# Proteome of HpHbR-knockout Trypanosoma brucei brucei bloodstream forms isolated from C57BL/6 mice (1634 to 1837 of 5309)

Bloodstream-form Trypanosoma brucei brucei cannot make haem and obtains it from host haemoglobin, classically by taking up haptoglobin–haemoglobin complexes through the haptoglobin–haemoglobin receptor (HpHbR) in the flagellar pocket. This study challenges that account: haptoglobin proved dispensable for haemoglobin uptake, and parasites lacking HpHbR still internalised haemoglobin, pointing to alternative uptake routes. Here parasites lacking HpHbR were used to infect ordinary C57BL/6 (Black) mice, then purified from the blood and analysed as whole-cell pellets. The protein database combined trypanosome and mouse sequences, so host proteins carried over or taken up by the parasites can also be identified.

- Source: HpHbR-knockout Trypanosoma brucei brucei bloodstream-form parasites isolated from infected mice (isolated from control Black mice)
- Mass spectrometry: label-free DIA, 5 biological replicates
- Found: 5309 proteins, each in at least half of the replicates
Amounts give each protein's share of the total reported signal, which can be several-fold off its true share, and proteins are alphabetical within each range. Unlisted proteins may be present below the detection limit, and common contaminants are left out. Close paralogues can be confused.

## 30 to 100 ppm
- ELO2 (Fatty acid elongase 2) [Q57UP7]
- Tb06.3A7.960 (hypothetical protein) [Tb06.3A7.960:mRNA-p1]
- Tb10.v4.0033 (chrX additional, unordered contigs, pumillo RNA binding protein PUF1) [Tb10.v4.0033:mRNA-p1]
- Tb11.v5.0157 (hypothetical protein, conserved) [Tb11.v5.0157.1-p1]
- Tb11.v5.0159 (hypothetical protein, conserved) [Tb11.v5.0159.1-p1]
- Tb11.v5.0190 (protein kinase, putative) [Tb11.v5.0190.1-p1]
- Tb11.v5.0258 (Sperm tail/Sperm tail C-terminal domain containing protein, putative) [Tb11.v5.0258.1-p1]
- Tb11.v5.0264 (Domain of unknown function (DUF4201), putative) [Tb11.v5.0264.1-p1]
- Tb11.v5.0277 (ATP-dependent DEAD/H RNA helicase, putative) [Tb11.v5.0277.1-p1]
- Tb11.v5.0330 (THT1 - hexose transporter, putative) [Tb11.v5.0330.1-p1]
- Tb11.v5.0342 (chaperone protein DnaJ, putative) [Tb11.v5.0342.1-p1]
- Tb927.1.1710 (transmembrane protein, conserved)
- Tb927.1.3270 (BRO1 domain-containing protein)
- Tb927.1.3310 (Uncharacterized protein)
- Tb927.1.3880 (Fusaric acid resistance protein-like, putative)
- Tb927.1.4340 (Uncharacterized protein)
- Tb927.1.4690 (Protein arginine N-methyltransferase 1 catalytic subunit)
- Tb927.1.5200 (expression site-associated gene 1 (ESAG1) protein, putative)
- Tb927.1.990 (Enkuring domain-containig protein)
- Tb927.10.10080 (hypothetical protein, conserved) [Tb927.10.10080:mRNA-p1]
- Tb927.10.10630 (hypothetical protein, conserved) [Tb927.10.10630:mRNA-p1]
- Tb927.10.11450 (TFIIF-stimulated CTD phosphatase, putative) [Tb927.10.11450:mRNA-p1]
- Tb927.10.1210 (katanin, putative) [Tb927.10.1210:mRNA-p1]
- Tb927.10.12100 (RNA-binding protein 7B) [Tb927.10.12100:mRNA-p1]
- Tb927.10.12290 (UDP-Gal or UDP-GlcNAc-dependent glycosyltransferase, putative) [Tb927.10.12290:mRNA-p1]
- Tb927.10.12430 (Noc2p family, putative) [Tb927.10.12430:mRNA-p1]
- Tb927.10.12660 (pumilio/PUF RNA binding protein 2) [Tb927.10.12660:mRNA-p1]
- Tb927.10.12860 (pre-RNA processing PIH1/Nop17, putative) [Tb927.10.12860:mRNA-p1]
- Tb927.10.13310 (DNA-directed RNA polymerase I subunit RPB5z, putative) [Tb927.10.13310:mRNA-p1]
- Tb927.10.14380 (Hsp70 protein, putative) [Tb927.10.14380:mRNA-p1]
- Tb927.10.1520 (ras-related protein Rab21, putative) [Tb927.10.1520:mRNA-p1]
- Tb927.10.15290 (tubulin binding cofactor c, putative) [Tb927.10.15290:mRNA-p1]
- Tb927.10.1560 (Nucleolar protein 91) [Tb927.10.1560:mRNA-p1]
- Tb927.10.1720 (DExD/H RNA helicase Hel66) [Tb927.10.1720:mRNA-p1]
- Tb927.10.1830 (syntaxin, putative) [Tb927.10.1830:mRNA-p1]
- Tb927.10.1860 (hypothetical protein, conserved) [Tb927.10.1860:mRNA-p1]
- Tb927.10.2270 (vacuolar protein sorting-associated protein 35, putative) [Tb927.10.2270:mRNA-p1]
- Tb927.10.2990 (nuclear cap binding complex subunit CBP110) [Tb927.10.2990:mRNA-p1]
- Tb927.10.3090 (hypothetical protein, conserved) [Tb927.10.3090:mRNA-p1]
- Tb927.10.3170 (GCN20-type ATP-binding cassette protein, putative) [Tb927.10.3170:mRNA-p1]
- Tb927.10.4010 (hypothetical protein, conserved) [Tb927.10.4010:mRNA-p1]
- Tb927.10.4770 (phosphatidylinositol-4-phosphate 5-kinase, putative) [Tb927.10.4770:mRNA-p1]
- Tb927.10.510 (Present in the outer mitochondrial membrane proteome 19) [Tb927.10.510:mRNA-p1]
- Tb927.10.5630 (hypothetical protein, conserved) [Tb927.10.5630:mRNA-p1]
- Tb927.10.6260 (ATP-dependent DEAD/H RNA helicase, putative) [Tb927.10.6260:mRNA-p1]
- Tb927.10.6490 (KIAA1430 homologue, putative) [Tb927.10.6490:mRNA-p1]
- Tb927.10.6810 (guanylate kinase, putative) [Tb927.10.6810:mRNA-p1]
- Tb927.10.7020 (acid phosphatase, putative) [Tb927.10.7020.1-p1]
- Tb927.10.740 (structural maintenance of chromosome 4, putative) [Tb927.10.740:mRNA-p1]
- Tb927.10.7440 (ATP-dependent RNA helicase MTR4) [Tb927.10.7440:mRNA-p1]
- Tb927.10.7630 (Importin subunit beta-2, putative, transportin2- like protein) [Tb927.10.7630:mRNA-p1]
- Tb927.10.7680 (GTPase activating protein, putative) [Tb927.10.7680:mRNA-p1]
- Tb927.10.8030 (mitochondrial ATP synthase subunit O) [Tb927.10.8030:mRNA-p1]
- Tb927.10.8240 (Cytokinesis initiation factor 4) [Tb927.10.8240:mRNA-p1]
- Tb927.10.8790 (OTU-like cysteine protease, putative) [Tb927.10.8790:mRNA-p1]
- Tb927.10.8820 (hook complex protein, conserved) [Tb927.10.8820:mRNA-p1]
- Tb927.10.8850 (A distinct subfamily of CDD/CDA-like deaminases, putative) [Tb927.10.8850:mRNA-p1]
- Tb927.10.8890 (kinetoplast-associated protein 6) [Tb927.10.8890:mRNA-p1]
- Tb927.10.8960 (hypothetical protein, conserved) [Tb927.10.8960:mRNA-p1]
- Tb927.10.9450 (invariant surface glycoprotein, putative) [Tb927.10.9450:mRNA-p1]
- Tb927.10.9830 (mitochondrial ATP synthase subunit ATPTB4) [Tb927.10.9830:mRNA-p1]
- Tb927.11.10010 (vacuolar sorting-associated protein-like, putative) [Tb927.11.10010:mRNA-p1]
- Tb927.11.10340 (Serine/threonine-protein phosphatase PGAM5, mitochondrial, putative) [Tb927.11.10340:mRNA-p1]
- Tb927.11.11080 (Nucleoporin NUP149) [Tb927.11.11080:mRNA-p1]
- Tb927.11.11435 (dynein light chain type 1, putative) [Tb927.11.11435:mRNA-p1]
- Tb927.11.11570 (Translation initiation factor eIF-2B subunit epsilon, putative) [Tb927.11.11570:mRNA-p1]
- Tb927.11.1200 (hypothetical protein, conserved) [Tb927.11.1200:mRNA-p1]
- Tb927.11.13180 (Present in the outer mitochondrial membrane proteome 10) [Tb927.11.13180:mRNA-p1]
- Tb927.11.1410 (class I transcription factor A, subunit 3) [Tb927.11.1410:mRNA-p1]
- Tb927.11.14160 (Alpha/beta hydrolase family, putative) [Tb927.11.14160:mRNA-p1]
- Tb927.11.14950 (zinc finger protein 2) [Tb927.11.14950:mRNA-p1]
- Tb927.11.14970 (hypothetical protein, conserved) [Tb927.11.14970:mRNA-p1]
- Tb927.11.15040 (Chaperonin HSP60, mitochondrial) [Tb927.11.15040:mRNA-p1]
- Tb927.11.15430 (U5 small nuclear ribonucleoprotein component, putative) [Tb927.11.15430:mRNA-p1]
- Tb927.11.15760 (GPI transamidase subunit Tta1) [Tb927.11.15760:mRNA-p1]
- Tb927.11.16110 (integrin alpha chain protein, putative) [Tb927.11.16110:mRNA-p1]
- Tb927.11.16150 (tubulin binding cofactor A, putative) [Tb927.11.16150:mRNA-p1]
- Tb927.11.230 (cleavage and polyadenylation specificity factor subunit 2) [Tb927.11.230:mRNA-p1]
- Tb927.11.2320 (Hereditary spastic paraplegia protein strumpellin, putative) [Tb927.11.2320:mRNA-p1]
- Tb927.11.2440 (Tubulin cofactor C domain-containing protein 1) [Tb927.11.2440:mRNA-p1]
- Tb927.11.2660 (Golgi reassembly stacking protein (GRASP homologue), putative) [Tb927.11.2660:mRNA-p1]
- Tb927.11.2670 (Nucleoporin NUP59) [Tb927.11.2670:mRNA-p1]
- Tb927.11.2740 (zinc finger protein, MYND-type, putative) [Tb927.11.2740:mRNA-p1]
- Tb927.11.3120 (nucleolar GTP-binding protein 1) [Tb927.11.3120:mRNA-p1]
- Tb927.11.3510 (hypothetical protein, conserved) [Tb927.11.3510:mRNA-p1]
- Tb927.11.4180 (PSP1 C-terminal conserved region, putative) [Tb927.11.4180:mRNA-p1]
- Tb927.11.4200 (mannose-specific lectin, putative) [Tb927.11.4200:mRNA-p1]
- Tb927.11.440 (SUI1 domain-containing protein) [Tb927.11.440:mRNA-p1]
- Tb927.11.4550 (Domain of unknown function (DUF4200), putative) [Tb927.11.4550:mRNA-p1]
- Tb927.11.4880 (flagella associated protein FAP106) [Tb927.11.4880:mRNA-p1]
- Tb927.11.5890 (Domain of unknown function (DUF4505), putative) [Tb927.11.5890:mRNA-p1]
- Tb927.11.5910 (WASH complex subunit 7, N-terminal/WASH complex subunit 7/WASH complex subunit 7, C-terminal, putative) [Tb927.11.5910:mRNA-p1]
- Tb927.11.6820 (hypothetical protein, conserved) [Tb927.11.6820:mRNA-p1]
- Tb927.11.7470 (hypothetical protein, conserved) [Tb927.11.7470:mRNA-p1]
- Tb927.11.7780 (Mitochondrial import receptor subunit ATOM46) [Tb927.11.7780:mRNA-p1]
- Tb927.11.8210 (RAD50 DNA repair-like protein) [Tb927.11.8210:mRNA-p1]
- Tb927.11.8270 (WD40 repeat-containing protein) [Tb927.11.8270:mRNA-p1]
- Tb927.11.8310 (class I transcription factor A, subunit 4) [Tb927.11.8310:mRNA-p1]
- Tb927.11.8390 (EF-hand domain pair, putative) [Tb927.11.8390:mRNA-p1]
- Tb927.11.9050 (p21-C-terminal region-binding protein, putative) [Tb927.11.9050:mRNA-p1]
- Tb927.11.9790 (calmodulin, putative) [Tb927.11.9790:mRNA-p1]
- Tb927.2.1820 (CAMK/CAMKL family protein kinase, putative) [Tb927.2.1820:mRNA-p1]
- Tb927.2.2130 (small GTP-binding protein RAB6, putative) [Tb927.2.2130:mRNA-p1]
- Tb927.2.3020 (Component of motile flagella 76) [Tb927.2.3020:mRNA-p1]
- Tb927.2.3180 (kinetoplast polyadenylation/uridylation factor 1) [Tb927.2.3180:mRNA-p1]
- Tb927.2.3340 (hypothetical protein) [Tb927.2.3340:mRNA-p1]
- Tb927.2.4550 (2'-O-ribose RNA methyltransferase SPB1 homolog) [Tb927.2.4550:mRNA-p1]
- Tb927.2.5760 (Flagellar Member 8) [Tb927.2.5760:mRNA-p1]
- Tb927.2.5810 (Holliday-junction resolvase-like of SPT6/SH2 domain containing protein, putative) [Tb927.2.5810:mRNA-p1]
- Tb927.2.5820 (hypothetical protein, conserved) [Tb927.2.5820:mRNA-p1]
- Tb927.3.1130 (DNA polymerase delta subunit 2, putative) [Tb927.3.1130:mRNA-p1]
- Tb927.3.1620 (ER-golgi trafficking TRAPP I complex 85 kDa subunit, putative) [Tb927.3.1620:mRNA-p1]
- Tb927.3.2210 (KIF-1 binding protein C terminal, putative) [Tb927.3.2210:mRNA-p1]
- Tb927.3.2440 (AGC essential kinase 1) [Tb927.3.2440:mRNA-p1]
- Tb927.3.2475 (hypothetical protein) [Tb927.3.2475:mRNA-p1]
- Tb927.3.3100 (peptidyl-prolyl cis-trans isomerase NIMA-interacting 4, putative) [Tb927.3.3100:mRNA-p1]
- Tb927.3.3170 (SUMO-interacting motif-containing protein) [Tb927.3.3170:mRNA-p1]
- Tb927.3.3540 (Nucleoporin NUP53b) [Tb927.3.3540:mRNA-p1]
- Tb927.3.3850 (COPII coat assembly protein sec16) [Tb927.3.3850:mRNA-p1]
- Tb927.3.3970 (Cell growth-regulating nucleolar protein, putative) [Tb927.3.3970:mRNA-p1]
- Tb927.3.4390 (dihydrolipoamide dehydrogenase) [Tb927.3.4390:mRNA-p1]
- Tb927.3.4420 (hypothetical protein, conserved) [Tb927.3.4420:mRNA-p1]
- Tb927.3.4500 (Fumarate hydratase class I, cytosolic) [Tb927.3.4500:mRNA-p1]
- Tb927.3.4600 (hypothetical protein, conserved) [Tb927.3.4600:mRNA-p1]
- Tb927.4.1870 (Serine/threonine-protein phosphatase 2A catalytic subunit, putative) [Tb927.4.1870:mRNA-p1]
- Tb927.4.2260 (centrin-1) [Tb927.4.2260:mRNA-p1]
- Tb927.4.3040 (Enriched in surface-labeled proteome protein 11) [Tb927.4.3040:mRNA-p1]
- Tb927.4.4580 (hypothetical protein, conserved) [Tb927.4.4580:mRNA-p1]
- Tb927.4.4660 (Protein of unknown function DUF84, putative) [Tb927.4.4660:mRNA-p1]
- Tb927.4.4930 (symplekin, putative) [Tb927.4.4930:mRNA-p1]
- Tb927.4.4970 (myosin heavy chain kinase A, putative) [Tb927.4.4970:mRNA-p1]
- Tb927.4.730 (Peptidase family C78, putative) [Tb927.4.730:mRNA-p1]
- Tb927.5.1130 (hypothetical protein, conserved) [Tb927.5.1130:mRNA-p1]
- Tb927.5.1780 (hypothetical protein, conserved) [Tb927.5.1780:mRNA-p1]
- Tb927.5.3010 (RNA-editing substrate binding complex protein RESC6) [Tb927.5.3010:mRNA-p1]
- Tb927.5.4050 (hypothetical protein, conserved) [Tb927.5.4050:mRNA-p1]
- Tb927.5.4350 (Nudix hydrolase 2) [Tb927.5.4350:mRNA-p1]
- Tb927.5.570 [Tb927.5.570:mRNA-p1]
- Tb927.6.1140 (dolichyl-P-Man:GDP-Man5GlcNAc2-PP-dolichyl alpha-1,2-mannosyltransferase, putative) [Tb927.6.1140:mRNA-p1]
- Tb927.6.1280 (translation initiation factor EIF-2b alpha subunit, putative) [Tb927.6.1280:mRNA-p1]
- Tb927.6.1720 (hypothetical protein, conserved) [Tb927.6.1720:mRNA-p1]
- Tb927.6.1810 (Alpha/beta hydrolase family, putative) [Tb927.6.1810:mRNA-p1]
- Tb927.6.1870 (Eukaryotic translation initiation factor 4E-4) [Tb927.6.1870:mRNA-p1]
- Tb927.6.1950 (N-acetyltransferase B complex (NatB) non catalytic subunit, putative) [Tb927.6.1950:mRNA-p1]
- Tb927.6.1980 (LMBR1-like membrane protein, putative) [Tb927.6.1980:mRNA-p1]
- Tb927.6.2270 (AdoMet dependent proline di-methyltransferase, putative) [Tb927.6.2270:mRNA-p1]
- Tb927.6.3040 (Ras- related protein Rab-26 (Rab26), putative, small GTP-binding protein Rab28, putative) [Tb927.6.3040:mRNA-p1]
- Tb927.6.3110 (cdc2-related protein kinase 11, putative) [Tb927.6.3110:mRNA-p1]
- Tb927.6.3310 (cysteine peptidase, Clan CA, family C2, putative, calpain-like cysteine peptidase, putative) [Tb927.6.3310:mRNA-p1]
- Tb927.6.3550 (phospholipid-translocating P-type ATPase (flippase), putative) [Tb927.6.3550.2:mRNA-p1]
- Tb927.6.3870 (RNA-binding protein, putative) [Tb927.6.3870:mRNA-p1]
- Tb927.6.4650 (UV excision repair RAD23 protein, putative) [Tb927.6.4650:mRNA-p1]
- Tb927.6.5000 (Protein of unknown function (DUF773), putative) [Tb927.6.5000:mRNA-p1]
- Tb927.6.600 (CCR4-associated factor 1) [Tb927.6.600:mRNA-p1]
- Tb927.7.1360 (Paraflagellar rod (PFR) assembly factor 2) [Tb927.7.1360:mRNA-p1]
- Tb927.7.1780 (Adenine phosphoribosyltransferase, putative) [Tb927.7.1780:mRNA-p1]
- Tb927.7.2120 (hypothetical protein, conserved) [Tb927.7.2120:mRNA-p1]
- Tb927.7.2160 (hypothetical protein, conserved) [Tb927.7.2160:mRNA-p1]
- Tb927.7.2360 (N-acetyltransferase, putative) [Tb927.7.2360:mRNA-p1]
- Tb927.7.2950 (ATPase family associated with various cellular activities (AAA), putative) [Tb927.7.2950:mRNA-p1]
- Tb927.7.2970 (ATP-dependent DEAD/H RNA helicase, putative) [Tb927.7.2970:mRNA-p1]
- Tb927.7.3010 (Nitrogen permease regulator 2, putative) [Tb927.7.3010:mRNA-p1]
- Tb927.7.3040 (F-box and WD40 domain containing protein) [Tb927.7.3040:mRNA-p1]
- Tb927.7.3080 (Kinetochore interacting protein 4) [Tb927.7.3080:mRNA-p1]
- Tb927.7.3170 (Beta-lactamase superfamily domain containing protein, putative) [Tb927.7.3170:mRNA-p1]
- Tb927.7.3540 (hypothetical protein, conserved) [Tb927.7.3540:mRNA-p1]
- Tb927.7.3810 (cold shock domain-containing protein 3, putative) [Tb927.7.3810:mRNA-p1]
- Tb927.7.4100 (Domain of unknown function (DUF4201), putative) [Tb927.7.4100:mRNA-p1]
- Tb927.7.5670 (hypothetical protein, conserved) [Tb927.7.5670:mRNA-p1]
- Tb927.7.6260 (ER membrane protein complex subunit 2) [Tb927.7.6260:mRNA-p1]
- Tb927.7.6600 (Nonvariant coat protein SGM1.7) [Tb927.7.6600:mRNA-p1]
- Tb927.7.7240 (leucine-rich repeat protein (LRRP), putative) [Tb927.7.7240:mRNA-p1]
- Tb927.7.7400 (Basal body protein) [Tb927.7.7400:mRNA-p1]
- Tb927.8.1500 (hypothetical protein, conserved) [Tb927.8.1500:mRNA-p1]
- Tb927.8.2620 (SUMO-interacting motif-containing protein) [Tb927.8.2620:mRNA-p1]
- Tb927.8.3870 (Nucleolar protein 127) [Tb927.8.3870:mRNA-p1]
- Tb927.8.4190 (hypothetical protein, conserved) [Tb927.8.4190:mRNA-p1]
- Tb927.8.4820 (eukaryotic translation initiation factor 4 gamma 3) [Tb927.8.4820:mRNA-p1]
- Tb927.8.5170 (hypothetical protein, conserved) [Tb927.8.5170:mRNA-p1]
- Tb927.8.5180 (U6 snRNA-associated sm-like protein Lsm2) [Tb927.8.5180:mRNA-p1]
- Tb927.8.5290 (WW domain containing protein, putative) [Tb927.8.5290:mRNA-p1]
- Tb927.8.5580 (N-terminal region of Chorein, a TM vesicle-mediated sorter/Integral peroxisomal membrane peroxin, putative) [Tb927.8.5580:mRNA-p1]
- Tb927.8.5780 (phosphatase of regenerating liver-type phosphatase, putative) [Tb927.8.5780:mRNA-p1]
- Tb927.8.6730 (Enriched in surface-labeled proteome protein 24) [Tb927.8.6730:mRNA-p1]
- Tb927.8.6900 (transport protein particle (TRAPP) component, putative) [Tb927.8.6900:mRNA-p1]
- Tb927.8.7940 (receptor-type adenylate cyclase GRESAG 4, putative) [Tb927.8.7940:mRNA-p1]
- Tb927.8.8170 (RNA-editing substrate binding complex protein RESC12A) [Tb927.8.8170:mRNA-p1]
- Tb927.8.8180 (RNA-editing substrate binding complex protein RESC11A) [Tb927.8.8180:mRNA-p1]
- Tb927.9.10400 (hypothetical protein, conserved) [Tb927.9.10400:mRNA-p1]
- Tb927.9.10450 (hypothetical protein, conserved) [Tb927.9.10450:mRNA-p1]
- Tb927.9.10530 (Flagellum attachment zone protein 4) [Tb927.9.10530:mRNA-p1]
- Tb927.9.10830 (metal dependent 5'-nucleotidase) [Tb927.9.10830:mRNA-p1]
- Tb927.9.10920 (kinetoplastid kinetochore protein 3) [Tb927.9.10920:mRNA-p1]
- Tb927.9.11110 (PRP8 protein homologue, U5 snRNA-associated splicing factor) [Tb927.9.11110:mRNA-p1]
- Tb927.9.12150 (transport protein particle (TRAPP) subunit, putative) [Tb927.9.12150:mRNA-p1]
- Tb927.9.14470 (ubiquitin carboxyl-terminal hydrolase, putative) [Tb927.9.14470:mRNA-p1]
- Tb927.9.3760 (Nucleoporin GLE2) [Tb927.9.3760:mRNA-p1]
- Tb927.9.4520 (Mitochondrial-processing peptidase subunit beta) [Tb927.9.4520:mRNA-p1]
- Tb927.9.4900 (condensin subunit 1, putative) [Tb927.9.4900:mRNA-p1]
- Tb927.9.7230 (ADP-ribosylation factor-like protein, putative) [Tb927.9.7230:mRNA-p1]
- Tb927.9.8200 (Pescadillo N-terminus/BRCA1 C Terminus (BRCT) domain containing protein, putative) [Tb927.9.8200:mRNA-p1]
- Tb927.9.8450 (UMP/CMP kinase) [Tb927.9.8450:mRNA-p1]
- Tb927.9.9000 (isopentenyl-diphosphate delta-isomerase (type II)) [Tb927.9.9000:mRNA-p1]
- Tb927.9.9200 (alpha-1,2-mannosyltransferase, putative) [Tb927.9.9200:mRNA-p1]